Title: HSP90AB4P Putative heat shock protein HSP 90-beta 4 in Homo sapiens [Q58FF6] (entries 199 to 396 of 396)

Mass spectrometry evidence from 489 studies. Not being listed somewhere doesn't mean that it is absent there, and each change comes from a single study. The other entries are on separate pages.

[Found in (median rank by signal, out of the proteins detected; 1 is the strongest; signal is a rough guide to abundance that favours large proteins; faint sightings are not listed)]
AsPC-1 cells; #2000 of 4000 (1 study)
Kasumi-1 cells; #2200 of 4500 (3 studies, 690 to 4000)
cardiac organoids; #2400 of 5200 (2 studies, 780 to 3900)
lung; #3100 of 8800 (1 study)
RH36 cells; #2100 of 4300 (1 study)
jejunal mucosa; #2600 of 6400 (1 study)
regulatory T cells; #1900 of 3100 (1 study)
SK-OV-3 cells; #2300 of 4900 (2 studies, 1600 to 3100)
OVSAHO cells; #2400 of 5000 (1 study)
SW620 cells; #2900 of 7200 (2 studies, 620 to 5200)
LM2 cells; #3000 of 7400 (1 study)
jejunal enterocytes; #2700 of 6200 (1 study)
HPNE cells; #2500 of 4900 (1 study)
iPSC-derived macrophages; #2200 of 3700 (1 study)
MEG-01 cells; #3000 of 7300 (2 studies, 2700 to 3400)
induced pluripotent stem cells; #3200 of 7900 (10 studies, middle half 1500 to 4400)
KURAMOCHI cells; #2500 of 5100 (1 study)
fibroblasts; #2500 of 4700 (2 studies, 1700 to 3200)
microglia; #3100 of 7200 (1 study)
Hep3B2.1-7 cells; #2900 of 6600 (1 study)
PNT1A cells; #2600 of 5300 (1 study)
colon; #2400 of 4300 (2 studies, 1800 to 3000)
induced neurons; #2100 of 3300 (3 studies, 1600 to 5300)
dermal fibroblasts; #3300 of 7500 (2 studies, 1800 to 4800)
myocardium; #2900 of 6000 (1 study)
SK-MEL-2 cells; #3100 of 6600 (1 study)
Merkel cell carcinoma xenograft tumor (Homo sapiens with Mus musculus); #3900 of 11000 (1 study)
EGI-1 cells; #2900 of 5800 (1 study)
lung microvascular endothelial cells; #2600 of 4600 (1 study)
Burkitt lymphoma tumor; #2700 of 4900 (1 study)
blood neutrophils; #2600 of 4400 (2 studies, 2000 to 3200)
choroid plexus organoids; #3100 of 6300 (1 study)
OMM2.5 cells; #2300 of 3400 (1 study)
AML cells; #2900 of 5700 (1 study)
macrophages; #2400 of 3900 (1 study)
prostate cancer organoids; #3300 of 7100 (1 study)
MOLT-4 cells; #3100 of 6100 (1 study)
lung tumor; #2300 of 3500 (1 study)
blood platelets; #2600 of 4100 (1 study)
white matter; #2600 of 4100 (2 studies, 550 to 4600)
metastatic pancreatic ductal adenocarcinoma tumor; #3400 of 7000 (1 study)
pancreatic tumor; #3500 of 7600 (1 study)
SNU-423 cells; #3300 of 6600 (1 study)
HUVEC; #3600 of 7700 (2 studies, 3500 to 3700)
BT-20 cells; #2600 of 4000 (1 study)
OVCAR-8 cells; #3300 of 6300 (2 studies, 2100 to 4400)
skin; #2500 of 3700 (1 study)
RD cells; #3700 of 7700 (2 studies, 2200 to 5200)
Capan-2 cells; #2900 of 4900 (1 study)
NIH:OVCAR-3 cells; #2900 of 4900 (1 study)
WaGa cells (Homo sapiens with Merkel cell polyomavirus); #2700 of 4000 (1 study)
iPSC-derived endothelial cells; #3500 of 6700 (1 study)
Huh7 cells (Homo sapiens with Severe acute respiratory syndrome coronavirus 2); #2800 of 4200 (1 study)
naive pluripotent stem cells; #2800 of 4300 (1 study)
high-grade glioma; #2900 of 4600 (1 study)
CD4+CCR6+ T cells; #3100 of 5000 (1 study)
SKM-1 cells; #3400 of 6000 (1 study)
TIG-3 cells; #3600 of 6700 (1 study)
myotubes; #3100 of 4800 (1 study)
keratinocytes; #2900 of 4300 (1 study)
iPSC-derived astrocytes (Homo sapiens with JC polyomavirus); #3900 of 7600 (1 study)
EOL-1 cells; #3400 of 5900 (1 study)
intestinal epithelial cell monolayers; #3400 of 5500 (1 study)
T47D cells; #3400 of 5300 (2 studies, 2200 to 4600)
CaOV3 cells; #3300 of 5000 (1 study)
ME-1 cells; #3600 of 5800 (1 study)
prostate cancer cells; #4400 of 8400 (2 studies, 2400 to 6400)
DKFZ-BT66 cells; #3700 of 5700 (1 study)
Ewing sarcoma xenograft tumors (Homo sapiens with Mus musculus); #3700 of 5600 (1 study)
MM6 cells; #3800 of 5900 (1 study)
SD-1 cells; #3800 of 5700 (1 study)
PEO1 cells; #4000 of 6300 (1 study)
peripheral blood leukemia cells; #3800 of 5600 (1 study)
organotypic epidermis; #4200 of 6700 (1 study)
MD55A3 cells; #4500 of 7700 (1 study)
breast; #4000 of 5900 (1 study)
leukemic stem/progenitor cells; #4600 of 7800 (1 study)
PSN1 cells; #5000 of 8900 (1 study)
RS4;11 cells; #4000 of 5800 (1 study)
T24 cells; #4300 of 6400 (2 studies, 1900 to 6600)
kidney tubulointerstitium; #4600 of 6800 (1 study)
LNCaP AI cells; #4600 of 6700 (1 study)
lentoid bodies; #5300 of 8700 (1 study)
mobilized peripheral blood CD34+ cells; #5200 of 8300 (1 study)
BT-549 cells; #4800 of 7000 (1 study)
iPSC-derived retinal pigment epithelium; #5100 of 7600 (1 study)
D283 Med cells; #6100 of 9600 (1 study)

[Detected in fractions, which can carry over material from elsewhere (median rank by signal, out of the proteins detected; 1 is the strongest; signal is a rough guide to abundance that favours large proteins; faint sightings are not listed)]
T cells, extracellular vesicles; #35 of 560 (1 study)
NCCIT cells, membranes; #100 of 3400 (1 study)
HCT116 cells, extracellular vesicles; #47 of 630 (1 study)
retina, extracellular vesicles; #78 of 1300 (1 study)
H69AR cells, membranes; #120 of 830 (1 study)
colorectal cancer organoids, culture medium; #290 of 3700 (1 study)
HEK293F cells, cytosol; #260 of 2900 (1 study)
IMR-90 cells, soluble fraction; #420 of 7100 (1 study)
Jurkat cells, extracellular vesicles; #340 of 3600 (1 study)
blood plasma, extracellular vesicles; #200 of 930 (1 study)
HD-MB03 cells, nucleus; #320 of 2200 (1 study)
myotubes, culture medium; #380 of 2500 (1 study)
aorta, heparin cation exchange peak; #330 of 1900 (1 study)
Man-13 embryonic stem cells, culture medium; #400 of 2300 (1 study)
BEAS-2B cells, cytoplasm; #580 of 3800 (1 study)
RL95-2 cells, extracellular vesicles; #380 of 1400 (1 study)
PANC-1 cells, culture medium; #540 of 2800 (1 study)
BJ fibroblasts, protein aggregates; #400 of 1500 (1 study)
MIA PaCa-2 cells, culture medium; #600 of 2600 (2 studies, 450 to 750)
frontal cortex, sarkosyl-insoluble fraction; #550 of 2100 (1 study)
NCI-H358 cells in decellularized lung scaffold, extracellular matrix extract (Homo sapiens with Rattus norvegicus); #670 of 3000 (1 study)
lung, soluble fraction; #590 of 2300 (1 study)
naive pluripotent stem cells, chromatin; #990 of 5600 (1 study)
A549 cells, early endosomes (Homo sapiens with Influenza A virus); #1300 of 7400 (1 study)
foreskin fibroblasts, cytoplasm; #1200 of 5900 (1 study)
neuroblastoma xenograft, plasma membrane; #1000 of 4400 (1 study)
A549 cells, late endosomes (Homo sapiens with Influenza A virus); #2000 of 7200 (1 study)

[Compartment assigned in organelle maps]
cytosol; U2OS cells, Flp-In 293 cells, A549 cells

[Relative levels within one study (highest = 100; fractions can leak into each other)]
MM1 cells 100, RS4;11 cells 94, SKM-1 cells 74, EOL-1 cells 68, down to PLB-985 cells 15
SH-4 cells 100, G-361 cells 84, SK-MEL-3 cells 64, A375 cells 62, down to RPMI-7951 cells 44
PLC/PRF/5 cells 100, HepG2 cells 86, HuH-1 cells 78, HLF cells 75, down to SNU-387 cells 13
Jurkat cells 100, A431 cells 58, MCF7 cells 49, LPS141 cells 48, down to BLM cells 26
SW1990 cells 100, MIA PaCa-2 cells 33, HPAC cells 20, AsPC-1 cells 18, down to PANC-1 cells 3
PLC/PRF/5 cells 100, HepG2 cells 87, HuH-1 cells 79, HLF cells 75, down to SNU-387 cells 13
ES-2 cells 100, IGROV1 cells 77, A2780 cells 67, OVSAHO cells 60, down to CaOV3 cells 37
fractions of neural stem cells: cytosol 100, whole 92, nucleus 34
fractions of MDA-MB-231 cells: large extracellular vesicles 100, blebbisomes 30, motile vesicles 20, small extracellular vesicles 19

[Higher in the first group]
adrenal gland tissue from children | adrenocortical tumour vs normal adrenal tissue | 1.6-fold (n=32)
colon tissue from colorectal cancer patients | colorectal cancer tumor vs adjacent normal tissue | 1.5-fold (n=45)
10-week cortical organoids differentiated from human induced pluripotent stem cells vs human induced pluripotent stem cells (UCLiOO017-A-1 line) | cortical organoids (IDMA medium) vs undifferentiated iPSCs | quantified only in IDMA organoid (n=3)
10-week cortical organoids differentiated from human induced pluripotent stem cells vs human induced pluripotent stem cells (UCLiOO017-A-1 line) | cortical organoids (BrainPhys medium) vs undifferentiated iPSCs | quantified only in BrainPhys organoid (n=3)
patient-derived GNS166 glioma stem cells cultured as adherent neural stem cell cultures | 5 µM FRB44 vs untreated | 1.9-fold (n=4)
patient-derived GNS166 glioma stem cells cultured as adherent neural stem cell cultures | 5 µM FRB56 vs untreated | 1.7-fold (n=4)
human HEK293 cells | BI03058451 (1 µM, 24 h) vs DMSO | 1.8-fold (n=3)
human HEK293 cells | cycloheximide (100 µg/ml, 24 h) vs DMSO | 1.7-fold (n=3)
human HEK293 cells | CC-885 (1 µM, 24 h) vs DMSO | 1.5-fold (n=3)
human HEK293T cells | MG132 vs DMSO in complete medium | 1.8-fold (n=4)
human HEK293T cells | MG132 vs DMSO in cysteine-free medium | 2.6-fold (n=4)
human HT-1080 fibrosarcoma cells | elesclomol with CuCl2 vs vehicle (DMSO) | 1.7-fold (n=3)
proliferative early-passage human IMR90 lung fibroblasts | DMAG-17 (3 days) vs untreated | 2.4-fold (n=3)
liver tissue from patients with hepatocellular carcinoma | hepatocellular carcinoma tumor vs adjacent non-tumor tissue | 1.6-fold (n=124)
human LNCaP prostate cancer cells vs human RWPE-1 benign prostate epithelial cells | LNCaP prostate cancer cells vs benign RWPE-1 cells, both in MEM | 1.8-fold (n=3)
human LX-2 hepatic stellate cell line lysates | TGF-β1 vs untreated | 2.5-fold (n=6)
human MCF-7 breast cancer cells FACS-sorted from 3D spheroids | co-culture with neural progenitor cells vs spheroids alone | 2.6-fold (n=4)
human MDA-MB-231 breast cancer cells vs human MCF-10A breast epithelial cells | MDA-MB-231 triple-negative breast cancer cells vs non-tumorigenic MCF-10A cells | 1.9-fold (n=9)
primary human myotubes differentiated in culture from skeletal muscle myoblasts in serum-free medium | day 10 vs day 1 of differentiation, without IGF1 | 1.8-fold (n=4)
human pluripotent stem cells differentiating into cerebral organoids | 4 days vs 0 min of differentiation | 1.4-fold (n=4)
urothelial bladder cancer tissue from patients | stage T2-T3 grade 3 vs stage Ta grade 1 tumours | 3.5-fold (n=6)

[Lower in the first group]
human ASC/TERT1 adipose-derived mesenchymal stem cells carrying a control shRNA vector | osteogenic induction for 14 days vs growth medium (day 0), control shRNA cells | 2.8-fold (n=3)
primary human coronary artery endothelial cells cultured for 7 days | 1% O2 vs 20% O2 for 7 days | 1.5-fold (n=5)
cortical neurons differentiated from human induced pluripotent stem cells vs neural progenitor cells differentiated from human induced pluripotent stem cells | neurons vs neural progenitor cells | 2.6-fold (n=6)
cultured human cells | STM METTL3 inhibitor vs DMSO | 1.5-fold (n=4)
human HCC827 lung adenocarcinoma cells | gefitinib-resistant HCC827/GR vs parental HCC827 | 3.1-fold (n=3)
left ventricular myocardium of adult women | non-peripartum cardiomyopathy vs healthy donors | 1.5-fold (n=4)
human iPSC-derived NGN2-induced glial-free excitatory neurons (igNeurons) differentiated from iPSCs | 9 days of differentiation vs undifferentiated iPSCs | 2.7-fold (n=3)
human iPSC-derived NGN2-induced glial-free excitatory neurons (igNeurons) differentiated from iPSCs | day 40 neurons vs undifferentiated iPSCs | 2.7-fold (n=3)
human iPSC-derived cardiomyocytes | day 60 vs day 5 of maturation, wild type | 3.5-fold (n=3)
human induced pluripotent stem cells differentiated into keratinocytes in culture | day 17 of differentiation vs day 0 | 2.1-fold (n=5)
human iPSC-derived microglia-like cells | 1000 nM PTN vs untreated | 1.8-fold (n=4)
human Ff-I01 iPSCs differentiated into hepatocyte-like cells in 2D culture | day 4 of differentiation vs day 0 iPSCs | 13-fold (n=2)
human Ff-I01 iPSCs differentiated into hepatocyte-like cells in 2D culture | day 7 of differentiation vs day 0 iPSCs | 22-fold (n=3)
human Ff-I01 iPSCs differentiated into hepatocyte-like cells in 2D culture | day 9 of differentiation vs day 0 iPSCs | 21-fold (n=3)
human Ff-I01 iPSCs differentiated into hepatocyte-like cells in 2D culture | day 11 of differentiation vs day 0 iPSCs | 31-fold (n=3); this study has 2 more such comparisons
human jejunal enteroids derived from adult stem cells | basal-out suspension culture vs Matrigel culture, both in differentiation medium for 6 days | 1.9-fold (n=4)
human MDA-MB-231 breast cancer cells | palbociclib (7 days) vs DMSO, serum-free medium for the last 24 h | 1.6-fold (n=3)
WHO grade I meningioma tumour tissue from patients | formalin-fixed paraffin-embedded vs fresh frozen preservation | 2.6-fold (n=8)
human MOLM-14 acute myeloid leukemia cells | 100 nM crenolanib vs DMSO control | 1.5-fold (n=3)
human PANC-1 pancreatic cancer cells | RMC-7977 (168 h) vs DMSO | 1.6-fold (n=3)
patient-derived organoids from metastatic prostate cancer (line B110L) | olaparib plus abiraterone (24 h) vs untreated | 2.5-fold (n=2)
patient-derived organoids from metastatic prostate cancer (line B110L) | olaparib plus abiraterone vs olaparib alone (24 h) | 2.2-fold (n=2)
human ReNcell neural stem cells differentiated into neurons | day 8 vs day 0 of neuronal induction, 2D culture | 1.4-fold (n=2)
human ReNcell neural stem cells differentiated into neurons | day 18 vs day 0 of neuronal induction, 2D culture | 1.4-fold (n=2)
human ReNcell neural stem cells differentiated into neurons | day 8 vs day 0 of neuronal induction, 3D culture | 1.4-fold (n=2)
human ReNcell neural stem cells differentiated into neurons | day 18 vs day 0 of neuronal induction, 3D culture | 1.6-fold (n=2)
in vitro differentiated human SGBS adipocytes | 10 µM TCBPA vs DMSO (8 days) | 1.8-fold (n=4)
human SH-SY5Y neuroblastoma cells | differentiated vs undifferentiated, wild type | 4.4-fold (n=3)
formalin-fixed paraffin-embedded soft tissue sarcoma tumours from patients | leiomyosarcoma vs undifferentiated pleomorphic sarcoma | 1.6-fold (n=10)
tissue-engineered human veins | reconditioning with whole blood vs decellularized | 2.1-fold (n=15)

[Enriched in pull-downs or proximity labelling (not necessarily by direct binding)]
anti-FLAG pull-downs from human 293 cells transfected with FLAG-AK2 vs anti-FLAG pull-downs from human 293 cells transfected with empty vector | FLAG-AK2 pull-down vs empty vector pull-down, both SDA crosslinked in cells | 2.8-fold (n=3)
anti-Strep pull-downs from human HEK293 Flp-In T-REx cells inducibly expressing SH-tagged bait | SH-SZT2 pull-down (starved) vs SH-GFP pull-down | quantified only in SZT2 starved (n=6)
APEX2 proximity-labelling streptavidin pull-downs from human HEK293 Flp-In T-REx cells | APEX2-ULK1 vs APEX2 alone, both with non-targeting siRNA | 4.6-fold (n=3)
APEX2 proximity-labelling streptavidin pull-downs from human HEK293 Flp-In T-REx cells | APEX2-ULK1 vs APEX2 alone, both with FIP200 siRNA | 3.6-fold (n=3)
GFP-Trap pull-downs from human HEK293 cells overexpressing EGFP-tagged constructs | EGFP-MAST1 truncation mast27 pull-down vs EGFP alone | 96-fold (n=3)
GFP-Trap pull-downs from human HEK293 cells overexpressing EGFP-tagged constructs | EGFP-MAST1 truncation mast116 pull-down vs EGFP alone | 92-fold (n=3)
GFP-Trap pull-downs from human HEK293 cells overexpressing EGFP-tagged constructs | EGFP-MAST1 truncation mast168 pull-down vs EGFP alone | 120-fold (n=3)
anti-FLAG pull-downs from human HEK293T cells | FLAG-SCRIB pull-down vs control pull-down | 5.7-fold (n=9)
GFP-trap pull-downs from human RPE1 WDR34-knockout cells stably expressing GFP-tagged proteins, after DSP cross-linking | GFP-WDR34 wild type pull-down vs GFP alone | 3-fold (n=3)
APEX2 proximity-labelling streptavidin pull-downs from human U2OS Flp-In T-REx cells expressing mitochondria-anchored FRB-FIS1 | APEX2-ULK1 wild type vs APEX2 alone, both tethered to mitochondria | 5.3-fold (n=3)
APEX2 proximity-labelling streptavidin pull-downs from human U2OS Flp-In T-REx cells expressing mitochondria-anchored FRB-FIS1 | APEX2-ULK1-K46I vs APEX2 alone, both tethered to mitochondria | 3.1-fold (n=3)
anti-Myc pull-downs from human U87MG glioblastoma cells transfected with Myc-tagged PKC alpha constructs | Myc-PKC alpha D463H pull-down vs empty vector pull-down | quantified only in PKCa D463H (n=3)

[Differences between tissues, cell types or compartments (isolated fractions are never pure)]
Homo sapiens A549 cells | late vs early endosomes, infected without amphotericin B | 1.8-fold lower (n=3)
Homo sapiens | cultured fibroblasts vs cultured keratinocytes | 2.7-fold higher (n=5)
laser-microdissected epithelial cells from human fallopian tube lesions and high-grade serous carcinoma | FOXJ1-positive vs FOXJ1-negative epithelium | 1.7-fold higher (n=25)
Homo sapiens foreskin fibroblasts | nuclear vs cytoplasmic fraction, mock-infected | 4.3-fold lower (n=3)
Homo sapiens | HepG2 cells vs PH5CH hepatocytes | 5-fold higher (n=3)
Homo sapiens | HLE cells vs PH5CH hepatocytes | 2.8-fold higher (n=3)
Homo sapiens iPSC-derived cortical neurons | neurites vs somata, wild-type ZNF804A | 1.6-fold higher (n=5)
Homo sapiens | KURAMOCHI vs CAOV3 cells | 1.6-fold higher (n=6)
human neural stem cells | nucleus vs whole cell input | 2.4-fold lower (n=4)
human neural stem cells | nucleus vs cytosol | 2.8-fold lower (n=4)
Homo sapiens | PC3 vs 22RV1 cells, both vehicle controls in full medium | 2.8-fold higher (n=2)